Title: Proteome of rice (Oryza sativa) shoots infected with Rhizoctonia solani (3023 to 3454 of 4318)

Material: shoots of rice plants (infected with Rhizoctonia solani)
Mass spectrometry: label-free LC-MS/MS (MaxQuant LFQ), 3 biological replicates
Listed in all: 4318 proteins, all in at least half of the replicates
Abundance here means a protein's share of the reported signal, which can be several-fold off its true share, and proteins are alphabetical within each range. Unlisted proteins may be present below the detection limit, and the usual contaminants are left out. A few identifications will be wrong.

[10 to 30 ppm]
ABCB25 (ABC transporter B family member 25); ABCG36 (ABC transporter G family member 36); ACBP4 (Acyl-CoA-binding domain-containing protein 4); AT4 (Acyl transferase 4); BGLU1 (Beta-glucosidase 1); CESA8 (Probable cellulose synthase A catalytic subunit 8 [UDP-forming]); CPK5 (Calcium-dependent protein kinase 5); CSLF6 (Probable mixed-linked glucan synthase 6); CSLH1 (Cellulose synthase-like protein H1); EFTS (Elongation factor Ts, mitochondrial); GATA (Glutamyl-tRNA(Gln) amidotransferase subunit A, chloroplastic/mitochondrial); GER1 (Germin-like protein 8-4); GINT1 (Glucosamine inositolphosphorylceramide transferase 1); GLN (riboflavin kinase); HDAC1 (Histone deacetylase 1).
HGO (Homogentisate 1,2-dioxygenase); HMA4 (Copper-transporting ATPase HMA4); HOS58/HOS59 (Homeobox protein knotted-1-like 2); HSP81-2 (Heat shock protein 81-2); HXK3 (Hexokinase-3); IRL7 (Plant intracellular Ras-group-related LRR protein 7); KIN14C (Kinesin-like protein KIN-14C); LAC7 (Laccase-7); LOC_Os03g01900 (40S ribosomal protein S17, putative, expressed); LOC_Os03g03410 (non-specific serine/threonine protein kinase); LOC_Os03g06240 (YTH domain-containing family protein); LOC_Os03g12450 (Nup133 nucleoporin family protein, expressed); LOC_Os03g13220 (Expressed protein); LOC_Os03g14250 (Expressed protein); LOC_Os03g16000 (Os03g0266700 protein).
LOC_Os03g17450 (Expressed protein); LOC_Os03g18020 (Os03g0289400 protein); LOC_Os03g19400 (Expressed protein); LOC_Os03g50080 (peptidylprolyl isomerase); LOC_Os03g51160 (Calcium load-activated calcium channel); LOC_Os03g51950 (Expressed protein); LOC_Os03g53220 (U5 small nuclear ribonucleoprotein 200 kDa helicase); LOC_Os03g57320 (Expressed protein); LOC_Os03g60130 (Transcription elongation factor); LOC_Os03g61670 (Calreticulin); LOC_Os03g63250 (Conserved oligomeric Golgi complex subunit 2); LOC_Os03g63450 (Os03g0851500 protein); LOC_Os10g07229 (Alcohol dehydrogenase 2, putative, expressed); LOC_Os10g10990 (Transcription initiation factor IIF subunit alpha); LOC_Os10g18220 (Mevalonate kinase).
LOC_Os10g26050 (methionine--tRNA ligase); LOC_Os10g30750 (Appr-1-p processing enzyme family protein, putative, expressed); LOC_Os10g38360 (glutathione transferase); LOC_Os10g39620 (Os10g0542200 protein); LOC_Os10g39930 (Cytochrome P450 family protein, expressed); LOC_Os10g40540 (3-hydroxyisobutyryl-CoA hydrolase); LOC_Os10g42299 (Mitochondrial carnitine/acylcarnitine carrier, putative, expressed); LOC_Os11g06760 (Expressed protein); LOC_Os11g08940 (DNA-directed RNA polymerase II 8.2 kDa polypeptide, putative, expressed); LOC_Os11g13670 (Os11g0240600 protein); LOC_Os11g34190 (Expressed protein); LOC_Os11g34360 (Lung seven transmembrane receptor family protein, expressed); LOC_Os11g37640 (ADP-ribosylation factor-like protein 5, putative, expressed); LOC_Os11g41160 (phosphoserine phosphatase); LOC_Os11g44810 (Auxin-repressed protein-like protein ARP1, putative, expressed).
LOC_Os12g07780 (Aspartic proteinase Asp1); LOC_Os12g08260 (3-methyl-2-oxobutanoate dehydrogenase (2-methylpropanoyl-transferring)); LOC_Os12g09620 (Expressed protein); LOC_Os12g36180 (Expressed protein); LOC_Os12g43590 (Pyridine nucleotide-disulfide oxidoreductase domain-containing protein 2); MCM4 (DNA replication licensing factor MCM4); MFT1 (Protein MOTHER of FT and TFL1 homolog 1); MPK4/MPK3 (Mitogen-activated protein kinase 4); ndhH (NAD(P)H-quinone oxidoreductase subunit H, chloroplastic); NFYC6 (Nuclear transcription factor Y subunit C-6); OJ1081_B12.117 (chitinase); Os01g0109700 (Os01g0109700 protein); Os01g0110800 (Os01g0110800 protein); Os01g0127300 (Os01g0127300 protein); Os01g0144000 (Os01g0144000 protein).
Os01g0210300 (Os01g0210300 protein); Os01g0235300 (Os01g0235300 protein); Os01g0251100 (Large ribosomal subunit protein uL3m); Os01g0269100 (Os01g0269100 protein); Os01g0270100 (Cysteine proteinase inhibitor 12); Os01g0277600 (Phospholipid-transporting ATPase); Os01g0321700 (Protein transport protein SEC23); Os01g0518500 (Alpha-galactosidase); Os01g0526100 (Os01g0526100 protein); Os01g0564300 (peptidylprolyl isomerase); Os01g0575500 (Os01g0575500 protein); Os01g0587500 (Os01g0587500 protein); Os01g0589100 (Os01g0589100 protein); Os01g0641000 (non-specific serine/threonine protein kinase); Os01g0641100 (5'-deoxynucleotidase).
Os01g0666800 (Protein VACUOLELESS1); Os01g0678600 (Small ribosomal subunit protein bS20c); Os01g0687500 (Methionyl-tRNA formyltransferase, mitochondrial); Os01g0697100 (Glycosyltransferase); Os01g0709400 (Os01g0709400 protein); Os01g0749400 (alpha,alpha-trehalose-phosphate synthase (UDP-forming)); Os01g0762400 (Mitochondrial import inner membrane translocase subunit TIM50); Os01g0769700 (Os01g0769700 protein); Os01g0776600 (Purple acid phosphatase); Os01g0834700 (Zinc finger CCCH domain-containing protein 11); Os01g0835000 (Os01g0835000 protein); Os01g0836800 (Os01g0836800 protein); Os01g0844800 (Os01g0844800 protein); Os01g0855000 (Os01g0855000 protein); Os01g0859200 (Os01g0859200 protein).
Os01g0862200 (Os01g0862200 protein); Os01g0885000 (Os01g0885000 protein); Os01g0906200 (Os01g0906200 protein); Os01g0911100 (DEAD-box ATP-dependent RNA helicase 30); Os01g0937300 (Os01g0937300 protein); Os01g0947000 (Os01g0947000 protein); Os01g0958100 (Os01g0958100 protein); Os02g0104500 (Os02g0104500 protein); Os02g0107600 (Os02g0107600 protein); Os02g0110400 (Os02g0110400 protein); Os02g0119400 (Os02g0119400 protein); Os02g0131200 (Os02g0131200 protein); Os02g0133300 (Os02g0133300 protein); Os02g0180000 (Probable protein phosphatase 2C 11); Os02g0245000 (Os02g0245000 protein).
Os02g0321800 (Endoplasmic reticulum transmembrane protein); Os02g0490500 (Glycosyltransferase); Os02g0552000 (Transmembrane 9 superfamily member); Os02g0602500 (Os02g0602500 protein); Os02g0618250 (Nucleolar protein 10); Os02g0646500 (Aldehyde dehydrogenase); Os02g0664200 (Os02g0664200 protein); Os02g0744000 (Os02g0744000 protein); Os02g0783000 (Pectinesterase); Os02g0788500 (Os02g0788500 protein); Os02g0810450 (Diphthine--ammonia ligase); Os02g0816300 (Os02g0816300 protein); Os02g0831300 (Os02g0831300 protein); Os02g0833400 (Os02g0833400 protein); Os03g0112400 (Os03g0112400 protein).
Os03g0194900 (Os03g0194900 protein); Os03g0266200 (phosphopyruvate hydratase); Os03g0311300 (Os03g0311300 protein); Os03g0359100 (Os03g0359100 protein); Os03g0606200 (Os03g0606200 protein); Os03g0612600 (Os03g0612600 protein); Os03g0646800 (DNA-directed RNA polymerase); Os03g0708100 (Phytanoyl-CoA dioxygenase 1); Os04g0106400 (Os04g0106400 protein); Os04g0175600 (Os04g0175600 protein); Os04g0218400 (Methyltransferase); Os04g0412900 (Os04g0412900 protein); Os04g0444200 (Os04g0444200 protein); Os04g0455900 (Os04g0455900 protein); Os04g0469500 (Os04g0469500 protein).
Os04g0507500 (Os04g0507500 protein); Os04g0540600 (Aldehyde dehydrogenase); Os04g0541100 (Os04g0541100 protein); Os04g0560400 (Putative alpha-L-fucosidase 1); Os04g0608100 (Os04g0608100 protein); Os04g0641000 (DNA-directed RNA polymerase subunit beta); Os04g0669500 (Probable carboxylesterase Os04g0669500); Os04g0682100 (Os04g0682100 protein); Os04g0683800 (Os04g0683800 protein); Os04g0683900 (AT-hook motif nuclear-localized protein); Os04g0684800 (Os04g0684800 protein); Os05g0154800 (U1 small nuclear ribonucleoprotein A); Os05g0186300 (Malic enzyme); Os05g0200100 (Thioredoxin-like 2, chloroplastic); Os05g0255600 (Os05g0255600 protein).
Os05g0373300 (Os05g0373300 protein); Os05g0429700 (Os05g0429700 protein); Os05g0435700 (3-hydroxyacyl-[acyl-carrier-protein] dehydratase); Os05g0480000 (Os05g0480000 protein); Os05g0481600 (NADH dehydrogenase [ubiquinone] 1 alpha subcomplex subunit 1); Os05g0499600 (Glycosyltransferase); Os05g0512600 (Os05g0512600 protein); Os05g0529400 (Os05g0529400 protein); Os05g0559350 (Os05g0559350 protein); Os05g0563600 (Os05g0563600 protein); Os05g0567800 (Os05g0567800 protein); Os05g0577800 (Os05g0577800 protein); Os05g0579000 (Os05g0579000 protein); Os05g0587100 (Probable protein phosphatase 2C 52); Os05g0597200 (Os05g0597200 protein).
Os06g0112400 (Os06g0112400 protein); Os06g0114500 (Os06g0114500 protein); Os06g0115200 (Os06g0115200 protein); Os06g0121100 (Os06g0121100 protein); Os06g0124300 (Os06g0124300 protein); Os06g0128300 (Os06g0128300 protein); Os06g0134800 (Os06g0134800 protein); Os06g0138600 (Os06g0138600 protein); Os06g0142700 (Os06g0142700 protein); Os06g0175500 (Os06g0175500 protein); Os06g0273800 (Signal peptidase complex catalytic subunit SEC11); Os06g0274200 (H/ACA ribonucleoprotein complex subunit 2); Os06g0332800 (Os06g0332800 protein); Os06g0354500 (Acyl-coenzyme A oxidase); Os06g0552900 (Os06g0552900 protein).
Os06g0639500 (Os06g0639500 protein); Os06g0669600 (Conserved oligomeric Golgi complex subunit 7); Os06g0696400 (Xyloglucan endotransglucosylase/hydrolase); Os06g0698859 (Os06g0698859 protein); Os06g0713100 (Os06g0713100 protein); Os06g0715500 (Translocon-associated protein subunit alpha); Os07g0184800 (Os07g0184800 protein); Os07g0281700 (Putative aldehyde oxidase-like protein); Os07g0418600 (Os07g0418600 protein); Os07g0472500 (Os07g0472500 protein); Os07g0489300 (Glycosyltransferase); Os07g0529700 (Os07g0529700 protein); Os07g0531600 (Os07g0531600 protein); Os07g0539300 (Os07g0539300 protein); Os07g0548900 (Os07g0548900 protein).
Os07g0603900 (Os07g0603900 protein); Os07g0639900 (Thymidylate kinase); Os07g0694500 (Os07g0694500 protein); Os08g0102700 (Os08g0102700 protein); Os08g0110000 (Os08g0110000 protein); Os08g0135900 (Tryptophan synthase); Os08g0162000 (Transmembrane 9 superfamily member); Os08g0269500 (Os08g0269500 protein); Os08g0335000 (RNA helicase); Os08g0385900 (Os08g0385900 protein); Os08g0414600 (Os08g0414600 protein); Os08g0431500 (Os08g0431500 protein); Os08g0451000 (Conserved oligomeric Golgi complex subunit 3); Os08g0512400 (AT-hook motif nuclear-localized protein); Os08g0517500 (Os08g0517500 protein).
Os08g0550500 (Os08g0550500 protein); Os08g0557500 (peptidylprolyl isomerase); Os08g0558200 (Os08g0558200 protein); Os08g0566400 (Os08g0566400 protein); Os09g0261300 (Phosphoglycolate phosphatase); Os09g0298400 (Os09g0298400 protein); Os09g0380050 (Os09g0380050 protein); Os09g0413700 (Os09g0413700 protein); Os09g0460400 (Os09g0460400 protein); Os09g0471900 (Os09g0471900 protein); Os09g0491788 (Os09g0491788 protein); Os09g0533600 (non-specific serine/threonine protein kinase); Os09g0553600 (Nicotinate-nucleotide pyrophosphorylase [carboxylating], chloroplastic); Os09g0565500 (Os09g0565500 protein); Os09g0568900 (Os09g0568900 protein).
Os11g0169800 (Os11g0169800 protein); Os11g0182200 (Os11g0182200 protein); Os11g0642800 (Glutathione synthetase); Os11g0644100 (Os11g0644100 protein); Os12g0234800 (Urease); Os12g0576600 (Purple acid phosphatase); PHOT1A (Phototropin-1A); PHYB (Phytochrome B); pinA (Bowman-Birk type proteinase inhibitor A); PRMT1 (Protein arginine N-methyltransferase 1); prx137 (Peroxidase); RF2b (Transcription factor RF2b); RFC2 (Replication factor C subunit 2); RFC4 (Replication factor C subunit 4); RFC5 (Replication factor C subunit 5).
RPA3 (Replication protein A 14 kDa subunit); RPL39B/RPL39A/RPL39C (Large ribosomal subunit protein eL39y); rps2 (Small ribosomal subunit protein uS2c); rps7-A (Small ribosomal subunit protein uS7cz/uS7cy); SCAMP5 (Secretory carrier-associated membrane protein 5); SERK4 (LRR receptor kinase SERK2); SPS2/SPS3 (Solanesyl-diphosphate synthase 2, chloroplastic); SYP121 (Syntaxin-121); TPC1 (Two pore calcium channel protein 1); V2 (Guanylate kinase 2, chloroplastic/mitochondrial).

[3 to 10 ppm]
134P10.3 (Os06g0132100 protein); AGO2 (Protein argonaute 2); AMY2A (Alpha-amylase isozyme 2A); APX5 (Probable L-ascorbate peroxidase 5, chloroplastic); CDT4 (Protein CADMIUM TOLERANCE 4); CESA5/CESA3/CESA6 (Probable cellulose synthase A catalytic subunit 5 [UDP-forming]); Cht12 (Chitinase 12); D14L (Probable esterase D14L); EXLA1 (Expansin-like A1); EXPA10 (Expansin-A10); GER7 (Germin-like protein 3-7); HATB (Probable histone acetyltransferase type B catalytic subunit); HOS66 (Homeobox protein knotted-1-like 3); IPK1 (Inositol-pentakisphosphate 2-kinase IPK1); LOC_Os03g01800 (Xyloglucan endotransglucosylase/hydrolase); LOC_Os03g01970 (Os03g0110400 protein); LOC_Os03g03570 (non-specific serine/threonine protein kinase); LOC_Os03g15920 (Expressed protein); LOC_Os03g17490 (Expressed protein); LOC_Os03g17930 (Alpha-taxilin, putative, expressed); LOC_Os03g22690 (Nuclear pore protein); LOC_Os03g27970 (Pre-mRNA-processing factor 17); LOC_Os03g29170 (Reticulon-like protein); LOC_Os03g47790 (Serine/threonine protein phosphatase 2A regulatory subunit); LOC_Os03g48110 (Expressed protein).
LOC_Os03g62490 (Prohibitin); LOC_Os10g27230 (poly(A)-specific ribonuclease); LOC_Os10g34480 (Cytochrome P450 family protein, expressed); LOC_Os11g13880 (Expressed protein); LOC_Os11g34140 (Expressed protein); LOC_Os12g06520 (BZIP transcriptional activator RSG, putative, expressed); LOC_Os12g17900 (RING-type E3 ubiquitin transferase); LOC_Os12g21798 (Small ribosomal subunit protein eS1); LOC_Os12g37060 (Expressed protein); LOC_Os12g40830 (pyridoxal kinase); LOC_Os12g41190 (Os12g0604800 protein); MCM5 (DNA replication licensing factor MCM5); MPK5 (Mitogen-activated protein kinase 5); NOL (Chlorophyll(ide) b reductase NOL, chloroplastic); Os01g0101600 (Os01g0101600 protein); Os01g0128200 (Aspergillus nuclease S1); Os01g0133500 (Os01g0133500 protein); Os01g0151500 (Os01g0151500 protein); Os01g0190000 (Os01g0190000 protein); Os01g0216400 (Os01g0216400 protein); Os01g0229200 (Os01g0229200 protein); Os01g0254900 (Os01g0254900 protein); Os01g0266500 (Os01g0266500 protein); Os01g0304000 (60S ribosomal protein L29); Os01g0349400 (Serine/threonine-protein phosphatase).
Os01g0358100 (Os01g0358100 protein); Os01g0358300 (Os01g0358300 protein); Os01g0547000 (Os01g0547000 protein); Os01g0607400 (Os01g0607400 protein); Os01g0618500/Os01g0618400/Os06g0526600 (DEAD-box ATP-dependent RNA helicase 26); Os01g0713200 (Os01g0713200 protein); Os01g0723600 (Ribose-phosphate pyrophosphokinase 3, chloroplastic); Os01g0857700/Os05g0446300 (Protein BUD31 homolog 1); Os01g0901900 (Os01g0901900 protein); Os01g0916800 (THO complex subunit 2); Os01g0921200 (Mannosyl-oligosaccharide glucosidase); Os01g0926600/Os02g0520750/GUT1 (Probable glucuronosyltransferase Os01g0926600); Os01g0929000 (Os01g0929000 protein); Os01g0934000 (Os01g0934000 protein); Os01g0941800 (Os01g0941800 protein); Os01g0954900 (Os01g0954900 protein); Os02g0135600 (Os02g0135600 protein); Os02g0136933 (Os02g0136933 protein); Os02g0141300 (Os02g0141300 protein); Os02g0178400 (Protein transport protein Sec61 subunit gamma); Os02g0194200/Os06g0618100 (Zinc finger CCCH domain-containing protein 14); Os02g0202250 (Os02g0202250 protein); Os02g0208900 (Os02g0208900 protein); Os02g0224200 (Serine/threonine protein phosphatase 2A 55 kDa regulatory subunit B beta isoform); Os02g0247200 (T-complex protein 1 subunit gamma).
Os02g0255700 (Os02g0255700 protein); Os02g0302200 (nicotianamine aminotransferase); Os02g0478900 (Os02g0478900 protein); Os02g0491400 (peptidylprolyl isomerase); Os02g0533300 (Carbonic anhydrase); Os02g0539600 (Os02g0539600 protein); Os02g0653400 (Os02g0653400 protein); Os02g0714500 (Os02g0714500 protein); Os02g0725200 (Os02g0725200 protein); Os02g0746000 (Os02g0746000 protein); Os02g0833300 (Os02g0833300 protein); Os03g0356638 (Os03g0356638 protein); Os03g0610800 (Serpin-ZXB); Os03g0737800 (Vacuolar protein sorting-associated protein 51 homolog); Os04g0111200 (sulfate adenylyltransferase); Os04g0167800 (Os04g0167800 protein); Os04g0212200 (Os04g0212200 protein); Os04g0382700 (Vacuolar protein sorting-associated protein 11 homolog); Os04g0423600 (Os04g0423600 protein); Os04g0446500 (peptidylprolyl isomerase); Os04g0464500 (Os04g0464500 protein); Os04g0502800 (Os04g0502800 protein); Os04g0544400 (Os04g0544400 protein); Os04g0601400 (Os04g0601400 protein); Os04g0628600 (Os04g0628600 protein).
Os04g0639300 (Os04g0639300 protein); Os04g0685300 (Os04g0685300 protein); Os05g0101200 (Peroxisomal membrane protein PEX14); Os05g0105300 (Os05g0105300 protein); Os05g0107600 (Os05g0107600 protein); Os05g0117600 (E3 UFM1-protein ligase 1 homolog); Os05g0135500 (Peroxidase); Os05g0141000 (Os05g0141000 protein); Os05g0345175 (Os05g0345175 protein); Os05g0361000 (Os05g0361000 protein); Os05g0449600 (Os05g0449600 protein); Os05g0453700 (Os05g0453700 protein); Os05g0535700 (Os05g0535700 protein); Os05g0556400 (Os05g0556400 protein); Os06g0150100 (Os06g0150100 protein); Os06g0210200 (N-acyl-aliphatic-L-amino acid amidohydrolase); Os06g0254300 (Os06g0254300 protein); Os06g0256200 (Os06g0256200 protein); Os06g0256300 (Os06g0256300 protein); Os06g0608800 (Os06g0608800 protein); Os06g0614300 (TBCC domain-containing protein 1); Os07g0158200 (Os07g0158200 protein); Os07g0163500 (valine--tRNA ligase); Os07g0172500 (Os07g0172500 protein); Os07g0211900 (Os07g0211900 protein).
Os07g0295000 (Os07g0295000 protein); Os07g0419200 (Os07g0419200 protein); Os07g0463400 (RING-type E3 ubiquitin transferase); Os07g0468100 (Glutathione S-transferase); Os07g0476500 (Peptidyl-prolyl cis-trans isomerase); Os07g0489800 (Os07g0489800 protein); Os07g0490800 (Os07g0490800 protein); Os07g0501800 (Os07g0501800 protein); Os07g0508200 (Os07g0508200 protein); Os07g0632600 (Os07g0632600 protein); Os07g0647400 (Os07g0647400 protein); Os08g0127600 (Os08g0127600 protein); Os08g0243600 (glycerol-1-phosphatase); Os08g0436000 (Os08g0436000 protein); Os08g0444100 (Splicing factor subunit); Os08g0502400 (Os08g0502400 protein); Os08g0557400 (acid phosphatase); Os09g0267600 (Os09g0267600 protein); Os09g0362500 (Aminopeptidase M1-C); Os09g0411700 (Peptidyl-prolyl cis-trans isomerase); Os09g0441000 (Os09g0441000 protein); Os09g0450300 (Os09g0450300 protein); Os09g0462200 (Os09g0462200 protein); Os09g0520800 (alpha-L-fucosidase); Os09g0521500 (Os09g0521500 protein).
Os09g0565450 (Os09g0565450 protein); Os10g0104700 (Os10g0104700 protein); Os10g0113000 (Probable NAD(P)H-dependent oxidoreductase 1); Os10g0181600 (Os10g0181600 protein); Os11g0132700 (Os11g0132700 protein); Os11g0526200 (Os11g0526200 protein); OSK1 (Serine/threonine protein kinase OSK1); P0560B06.11 ([RNA-polymerase]-subunit kinase); P0587F01.11 (Os05g0289400 protein); P0618H09.15 (Os07g0674700 protein); P0784G04.10-1 (Os01g0367400 protein); PDIL5-3 (Protein disulfide isomerase-like 5-3); PEX11-5 (Peroxisomal membrane protein 11-5); rps18 (Small ribosomal subunit protein bS18c); SCAMP6 (Secretory carrier-associated membrane protein 6); SPPL4 (Signal peptide peptidase-like 4); VDAC4 (Mitochondrial outer membrane protein porin 4).